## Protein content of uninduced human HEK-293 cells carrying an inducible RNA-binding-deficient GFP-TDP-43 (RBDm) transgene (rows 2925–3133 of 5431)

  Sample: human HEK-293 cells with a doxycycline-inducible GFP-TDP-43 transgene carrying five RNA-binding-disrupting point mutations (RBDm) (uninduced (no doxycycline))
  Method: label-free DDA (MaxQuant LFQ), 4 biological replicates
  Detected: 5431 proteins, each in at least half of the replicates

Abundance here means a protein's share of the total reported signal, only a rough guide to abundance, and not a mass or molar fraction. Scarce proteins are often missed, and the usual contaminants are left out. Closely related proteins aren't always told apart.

| Gene | Protein id | Name | Amount (ppm) |
| --- | --- | --- | --- |
| RAB8B | Q92930 | Ras-related protein Rab-8B | 24 |
| BAZ2A | Q9UIF9 | Bromodomain adjacent to zinc finger domain protein 2A | 24 |
| C11orf98 | E9PRG8 | Uncharacterized protein C11orf98 | 24 |
| PNO1 | Q9NRX1 | RNA-binding protein PNO1 | 24 |
| ANK3 | Q12955 | Ankyrin-3 | 24 |
| ANAPC2 | Q9UJX6 | Anaphase-promoting complex subunit 2 | 24 |
| GATB | O75879 | Glutamyl-tRNA(Gln) amidotransferase subunit B, mitochondrial | 24 |
| CEP85 | Q6P2H3 | Centrosomal protein of 85 kDa | 24 |
| STAM2 | O75886 | Signal transducing adapter molecule 2 | 24 |
| SLC35A4 | L0R6Q1 | SLC35A4 upstream open reading frame protein | 24 |
| ARG2 | P78540 | Arginase-2, mitochondrial | 24 |
| NECTIN2 | Q92692 | Nectin-2 | 24 |
| NSUN5 | Q96P11 | 28S rRNA (cytosine-C(5))-methyltransferase | 24 |
| ZNF281 | Q9Y2X9 | Zinc finger protein 281 | 24 |
| NDUFS8 | O00217 | NADH dehydrogenase [ubiquinone] iron-sulfur protein 8, mitochondrial | 24 |
| SLC29A1 | Q99808 | Equilibrative nucleoside transporter 1 | 24 |
| PLK1 | P53350 | Serine/threonine-protein kinase PLK1 | 24 |
| NDUFA7 | O95182 | NADH dehydrogenase [ubiquinone] 1 alpha subcomplex subunit 7 | 24 |
| LIN28B | Q6ZN17 | Protein lin-28 homolog B | 24 |
| SLC38A2 | Q96QD8 | Sodium-coupled neutral amino acid symporter 2 | 24 |
| GSK3B | P49841 | Glycogen synthase kinase-3 beta | 24 |
| SMAP1 | Q8IYB5 | Stromal membrane-associated protein 1 | 24 |
| PARG | Q86W56 | Poly(ADP-ribose) glycohydrolase | 24 |
| NEDD1 | Q8NHV4 | Protein NEDD1 | 24 |
| STAU2 | Q9NUL3 | Double-stranded RNA-binding protein Staufen homolog 2 | 24 |
| CACNA2D1 | P54289 | Voltage-dependent calcium channel subunit alpha-2/delta-1 | 24 |
| CETN2 | P41208 | Centrin-2 | 24 |
| MAPK3 | P27361 | Mitogen-activated protein kinase 3 | 24 |
| MAP4K5 | Q9Y4K4 | Mitogen-activated protein kinase kinase kinase kinase 5 | 24 |
| WDR62 | O43379 | WD repeat-containing protein 62 | 24 |
| ZNF384 | Q8TF68 | Zinc finger protein 384 | 24 |
| TAB1 | Q15750 | TGF-beta-activated kinase 1 and MAP3K7-binding protein 1 | 24 |
| SAMD4B | Q5PRF9 | Protein Smaug homolog 2 | 24 |
| HSPB1 | P04792 | Heat shock protein beta-1 | 24 |
| CASP3 | P42574 | Caspase-3 | 24 |
| DCAF13 | Q9NV06 | DDB1- and CUL4-associated factor 13 | 24 |
| SCPEP1 | Q9HB40 | Retinoid-inducible serine carboxypeptidase | 24 |
| CHML | P26374 | Rab proteins geranylgeranyltransferase component A 2 | 24 |
| ATG13 | O75143 | Autophagy-related protein 13 | 24 |
| GYS1 | P13807 | Glycogen [starch] synthase, muscle | 24 |
| ITSN1 | Q15811 | Intersectin-1 | 24 |
| GSN | P06396 | Gelsolin | 24 |
| CNOT9 | Q92600 | CCR4-NOT transcription complex subunit 9 | 24 |
| KIF5C | O60282 | Kinesin heavy chain isoform 5C | 24 |
| MAP7D1 | Q3KQU3 | MAP7 domain-containing protein 1 | 23 |
| GPX1 | P07203 | Glutathione peroxidase 1 | 23 |
| ATP6V1G1 | O75348 | V-type proton ATPase subunit G 1 | 23 |
| GNPNAT1 | Q96EK6 | Glucosamine 6-phosphate N-acetyltransferase | 23 |
| ELP3 | Q9H9T3 | Elongator complex protein 3 | 23 |
| VPS16 | Q9H269 | Vacuolar protein sorting-associated protein 16 homolog | 23 |
| RBM19 | Q9Y4C8 | Probable RNA-binding protein 19 | 23 |
| CPSF4 | O95639 | Cleavage and polyadenylation specificity factor subunit 4 | 23 |
| PSMG2 | Q969U7 | Proteasome assembly chaperone 2 | 23 |
| DHX33 | Q9H6R0 | ATP-dependent RNA helicase DHX33 | 23 |
| TAF10 | Q12962 | Transcription initiation factor TFIID subunit 10 | 23 |
| PIP4K2B | P78356 | Phosphatidylinositol 5-phosphate 4-kinase type-2 beta | 23 |
| COG7 | P83436 | Conserved oligomeric Golgi complex subunit 7 | 23 |
| RBM6 | P78332 | RNA-binding protein 6 | 23 |
| MTR | Q99707 | Methionine synthase | 23 |
| NELFE | P18615 | Negative elongation factor E | 23 |
| UBE4A | Q14139 | Ubiquitin conjugation factor E4 A | 23 |
| BCR | P11274 | Breakpoint cluster region protein | 23 |
| MRPS5 | P82675 | Small ribosomal subunit protein uS5m | 23 |
| SIGMAR1 | Q99720 | Sigma non-opioid intracellular receptor 1 | 23 |
| ZNF703 | Q9H7S9 | Zinc finger protein 703 | 23 |
| CDC34 | P49427 | Ubiquitin-conjugating enzyme E2 R1 | 23 |
| TRAPPC8 | Q9Y2L5 | Trafficking protein particle complex subunit 8 | 23 |
| AIF1L | Q9BQI0 | Allograft inflammatory factor 1-like | 23 |
| MTA3 | Q9BTC8 | Metastasis-associated protein MTA3 | 23 |
| HMGA2 | P52926 | High mobility group protein HMGI-C | 23 |
| PAK1IP1 | Q9NWT1 | p21-activated protein kinase-interacting protein 1 | 23 |
| TRIAP1 | O43715 | TP53-regulated inhibitor of apoptosis 1 | 23 |
| PDIA5 | Q14554 | Protein disulfide-isomerase A5 | 23 |
| MORC2 | Q9Y6X9 | ATPase MORC2 | 23 |
| CD9 | P21926 | CD9 antigen | 23 |
| MED17 | Q9NVC6 | Mediator of RNA polymerase II transcription subunit 17 | 23 |
| SERPINB1 | P30740 | Leukocyte elastase inhibitor | 23 |
| C9orf78 | Q9NZ63 | Splicing factor C9orf78 | 23 |
| SLC7A5 | Q01650 | Large neutral amino acids transporter small subunit 1 | 23 |
| GALNT7 | Q86SF2 | N-acetylgalactosaminyltransferase 7 | 23 |
| PHF10 | Q8WUB8 | PHD finger protein 10 | 23 |
| SMARCA1 | P28370 | SWI/SNF-related matrix-associated actin-dependent regulator of chromatin subfamily A member 1 | 23 |
| MEA1 | Q16626 | Male-enhanced antigen 1 | 23 |
| CALCOCO2 | Q13137 | Calcium-binding and coiled-coil domain-containing protein 2 | 23 |
| GNG5 | P63218 | Guanine nucleotide-binding protein G(I)/G(S)/G(O) subunit gamma-5 | 23 |
| BRD7 | Q9NPI1 | Bromodomain-containing protein 7 | 23 |
| SNRPD1 | P62314 | Small nuclear ribonucleoprotein Sm D1 | 23 |
| CMC1 | Q7Z7K0 | COX assembly mitochondrial protein homolog | 23 |
| TRNT1 | Q96Q11 | CCA tRNA nucleotidyltransferase 1, mitochondrial | 23 |
| ECD | O95905 | Protein ecdysoneless homolog | 23 |
| RIOX1 | Q9H6W3 | Ribosomal oxygenase 1 | 23 |
| AFF4 | Q9UHB7 | AF4/FMR2 family member 4 | 23 |
| ACTR10 | Q9NZ32 | Actin-related protein 10 | 23 |
| GAK | O14976 | Cyclin-G-associated kinase | 23 |
| CNOT2 | Q9NZN8 | CCR4-NOT transcription complex subunit 2 | 23 |
| CTPS2 | Q9NRF8 | CTP synthase 2 | 23 |
| PIGT | Q969N2 | GPI-anchor transamidase component PIGT | 23 |
| PPM1F | P49593 | Protein phosphatase 1F | 23 |
| CAMSAP2 | Q08AD1 | Calmodulin-regulated spectrin-associated protein 2 | 23 |
| NPTN | Q9Y639 | Neuroplastin | 23 |
| SRBD1 | Q8N5C6 | S1 RNA-binding domain-containing protein 1 | 23 |
| METTL1 | Q9UBP6 | tRNA (guanine-N(7)-)-methyltransferase | 23 |
| MRPL57 | Q9BQC6 | Large ribosomal subunit protein mL63 | 23 |
| GTF2E2 | P29084 | Transcription initiation factor IIE subunit beta | 23 |
| MRPL41 | Q8IXM3 | Large ribosomal subunit protein mL41 | 23 |
| DPP9 | Q86TI2 | Dipeptidyl peptidase 9 | 23 |
| ELMO2 | Q96JJ3 | Engulfment and cell motility protein 2 | 23 |
| CD276 | Q5ZPR3 | CD276 antigen | 23 |
| BABAM1 | Q9NWV8 | BRISC and BRCA1-A complex member 1 | 23 |
| GGA1 | Q9UJY5 | ADP-ribosylation factor-binding protein GGA1 | 23 |
| MED10 | Q9BTT4 | Mediator of RNA polymerase II transcription subunit 10 | 23 |
| EXOSC3 | Q9NQT5 | Exosome complex component RRP40 | 23 |
| OPTN | Q96CV9 | Optineurin | 22 |
| ZMAT2 | Q96NC0 | Zinc finger matrin-type protein 2 | 22 |
| POU2F1 | P14859 | POU domain, class 2, transcription factor 1 | 22 |
| ERI1 | Q8IV48 | 3'-5' exoribonuclease 1 | 22 |
| VMA21 | Q3ZAQ7 | Vacuolar ATPase assembly integral membrane protein VMA21 | 22 |
| RECQL5 | O94762 | ATP-dependent DNA helicase Q5 | 22 |
| NT5DC2 | Q9H857 | 5'-nucleotidase domain-containing protein 2 | 22 |
| RPL37A | P61513 | Large ribosomal subunit protein eL43 | 22 |
| TMEM165 | Q9HC07 | Putative divalent cation/proton antiporter TMEM165 | 22 |
| ACBD5 | Q5T8D3 | Acyl-CoA-binding domain-containing protein 5 | 22 |
| IWS1 | Q96ST2 | Protein IWS1 homolog | 22 |
| GINS1 | Q14691 | DNA replication complex GINS protein PSF1 | 22 |
| MICU1 | Q9BPX6 | Calcium uptake protein 1, mitochondrial | 22 |
| WRAP53 | Q9BUR4 | Telomerase Cajal body protein 1 | 22 |
| MPDZ | O75970 | Multiple PDZ domain protein | 22 |
| NUDT15 | Q9NV35 | Nucleotide triphosphate diphosphatase NUDT15 | 22 |
| SFXN2 | Q96NB2 | Sideroflexin-2 | 22 |
| RELCH | Q9P260 | RAB11-binding protein RELCH | 22 |
| CTSC | P53634 | Dipeptidyl peptidase 1 | 22 |
| NR3C1 | P04150 | Glucocorticoid receptor | 22 |
| SMAD5/SMAD1 | Q99717 | Mothers against decapentaplegic homolog 5 | 22 |
| AGO2 | Q9UKV8 | Protein argonaute-2 | 22 |
| PPP4R1 | Q8TF05 | Serine/threonine-protein phosphatase 4 regulatory subunit 1 | 22 |
| SBNO1 | A3KN83 | Protein strawberry notch homolog 1 | 22 |
| MPP7 | Q5T2T1 | MAGUK p55 subfamily member 7 | 22 |
| HSBP1 | O75506 | Heat shock factor-binding protein 1 | 22 |
| FTL | P02792 | Ferritin light chain | 22 |
| SCLY | Q96I15 | Selenocysteine lyase | 22 |
| ISCU | Q9H1K1 | Iron-sulfur cluster assembly enzyme ISCU | 22 |
| ROCK1 | Q13464 | Rho-associated protein kinase 1 | 22 |
| NDUFA3 | O95167 | NADH dehydrogenase [ubiquinone] 1 alpha subcomplex subunit 3 | 22 |
| PXN | P49023 | Paxillin | 22 |
| SREK1 | Q8WXA9 | Splicing regulatory glutamine/lysine-rich protein 1 | 22 |
| RAB21 | Q9UL25 | Ras-related protein Rab-21 | 22 |
| PPHLN1 | Q8NEY8 | Periphilin-1 | 22 |
| ASB6 | Q9NWX5 | Ankyrin repeat and SOCS box protein 6 | 22 |
| ARIH2 | O95376 | E3 ubiquitin-protein ligase ARIH2 | 22 |
| AIDA | Q96BJ3 | Axin interactor, dorsalization-associated protein | 22 |
| STEEP1 | Q9H5V9 | STING ER exit protein | 22 |
| CDK5 | Q00535 | Cyclin-dependent kinase 5 | 22 |
| PINX1 | Q96BK5 | PIN2/TERF1-interacting telomerase inhibitor 1 | 22 |
| SPIN1 | Q9Y657 | Spindlin-1 | 22 |
| TTK | P33981 | Dual specificity protein kinase TTK | 22 |
| ZNF593 | O00488 | Zinc finger protein 593 | 22 |
| ATRX | P46100 | Transcriptional regulator ATRX | 22 |
| GCDH | Q92947 | Glutaryl-CoA dehydrogenase, mitochondrial | 22 |
| BABAM2 | Q9NXR7 | BRISC and BRCA1-A complex member 2 | 22 |
| TERF2 | Q15554 | Telomeric repeat-binding factor 2 | 22 |
| PCCA | P05165 | Propionyl-CoA carboxylase alpha chain, mitochondrial | 22 |
| ATP1A3 | P13637 | Sodium/potassium-transporting ATPase subunit alpha-3 | 22 |
| FAM91A1 | Q658Y4 | Protein FAM91A1 | 22 |
| STX5 | Q13190 | Syntaxin-5 | 22 |
| ARHGEF12 | Q9NZN5 | Rho guanine nucleotide exchange factor 12 | 22 |
| ATP6V0A1 | Q93050 | V-type proton ATPase 116 kDa subunit a 1 | 22 |
| TOLLIP | Q9H0E2 | Toll-interacting protein | 22 |
| FOXC1 | Q12948 | Forkhead box protein C1 | 22 |
| ZNF280C | Q8ND82 | Zinc finger protein 280C | 22 |
| PIK3R4 | Q99570 | Phosphoinositide 3-kinase regulatory subunit 4 | 22 |
| CHMP1A | Q9HD42 | Charged multivesicular body protein 1a | 22 |
| HCCS | P53701 | Holocytochrome c-type synthase | 22 |
| MTARC2 | Q969Z3 | Mitochondrial amidoxime reducing component 2 | 22 |
| ILK | Q13418 | Scaffold protein ILK | 21 |
| SMAD4 | Q13485 | Mothers against decapentaplegic homolog 4 | 21 |
| PHKB | Q93100 | Phosphorylase b kinase regulatory subunit beta | 21 |
| VAMP7 | P51809 | Vesicle-associated membrane protein 7 | 21 |
| ERGIC2 | Q96RQ1 | Endoplasmic reticulum-Golgi intermediate compartment protein 2 | 21 |
| MGME1 | Q9BQP7 | Mitochondrial genome maintenance exonuclease 1 | 21 |
| IMP3 | Q9NV31 | U3 small nucleolar ribonucleoprotein protein IMP3 | 21 |
| OSTF1 | Q92882 | Osteoclast-stimulating factor 1 | 21 |
| ETFDH | Q16134 | Electron transfer flavoprotein-ubiquinone oxidoreductase, mitochondrial | 21 |
| CCDC59 | Q9P031 | Thyroid transcription factor 1-associated protein 26 | 21 |
| UBQLN2 | Q9UHD9 | Ubiquilin-2 | 21 |
| ARFGEF2 | Q9Y6D5 | Brefeldin A-inhibited guanine nucleotide-exchange protein 2 | 21 |
| SSNA1 | O43805 | Microtubule nucleation factor SSNA1 | 21 |
| MON2 | Q7Z3U7 | Protein MON2 homolog | 21 |
| MRPS25 | P82663 | Small ribosomal subunit protein mS25 | 21 |
| DCAF1 | Q9Y4B6 | DDB1- and CUL4-associated factor 1 | 21 |
| ALDH16A1 | Q8IZ83 | Aldehyde dehydrogenase family 16 member A1 | 21 |
| RPUSD2 | Q8IZ73 | Pseudouridylate synthase RPUSD2 | 21 |
| TM9SF2 | Q99805 | Transmembrane 9 superfamily member 2 | 21 |
| FAM162A | Q96A26 | Protein FAM162A | 21 |
| TACC1 | O75410 | Transforming acidic coiled-coil-containing protein 1 | 21 |
| ERCC6L | Q2NKX8 | DNA excision repair protein ERCC-6-like | 21 |
| DPF2 | Q92785 | Zinc finger protein ubi-d4 | 21 |
| TRIM24 | O15164 | Transcription intermediary factor 1-alpha | 21 |
| PDXK | O00764 | Pyridoxal kinase | 21 |
| EXOSC5 | Q9NQT4 | Exosome complex component RRP46 | 21 |
| ABCB1 | P08183 | ATP-dependent translocase ABCB1 | 21 |
| GYG1 | P46976 | Glycogenin-1 | 21 |
| PRKCI | P41743 | Protein kinase C iota type | 21 |
| TIMM10 | P62072 | Mitochondrial import inner membrane translocase subunit Tim10 | 21 |
| SRFBP1 | Q8NEF9 | Serum response factor-binding protein 1 | 21 |
| ASPSCR1 | Q9BZE9 | Tether containing UBX domain for GLUT4 | 21 |
| UQCC1 | Q9NVA1 | Ubiquinol-cytochrome c reductase complex assembly factor 1 | 21 |
| WASHC4 | Q2M389 | WASH complex subunit 4 | 21 |
| MORF4L1 | Q9UBU8 | Mortality factor 4-like protein 1 | 21 |
| CDKAL1 | Q5VV42 | Threonylcarbamoyladenosine tRNA methylthiotransferase | 21 |